# Caenorhabditis elegans pfn-3 Profilin-3 [Q21193]

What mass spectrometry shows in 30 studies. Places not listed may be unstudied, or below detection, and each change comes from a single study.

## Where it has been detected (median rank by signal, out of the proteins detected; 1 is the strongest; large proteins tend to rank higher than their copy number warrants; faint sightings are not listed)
dauer larva	rank 360 of 3100 (1 study)
larva	rank 540 of 3300 (1 study)
adult worm	rank 470 of 2100 (1 study)
whole body	rank 770 of 4900 (10 studies, middle half 490 to 990)
whole organism	rank 800 of 4100 (6 studies, 400 to 1400)
whole animal	rank 1000 of 4700 (4 studies, 550 to 1800)
young adult	rank 1100 of 4900 (3 studies, 600 to 2100)
L4 larva	rank 1000 of 3800 (2 studies, 940 to 1100)
whole worm	rank 630 of 1400 (1 study)
gonad	rank 1200 of 2500 (1 study)
gravid adult	rank 1700 of 3400 (1 study)

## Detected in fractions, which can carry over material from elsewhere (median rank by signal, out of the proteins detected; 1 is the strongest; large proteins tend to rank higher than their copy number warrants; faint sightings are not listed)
whole-animal lysate, soluble fraction	rank 580 of 4000 (1 study)
L4 larva, mitochondria	rank 1100 of 5900 (1 study)

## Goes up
single whole adult Caenorhabditis elegans worms | adult day 5 vs adult day 1 | 1.5x (n=11)
single whole aged Caenorhabditis elegans worms | mobility class C vs mobility class B | 1.8x (n=10)

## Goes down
whole daf-2(e1370) mutant Caenorhabditis elegans larvae | L3 larvae (exiting dauer) vs dauer larvae | 2.1x (n=3)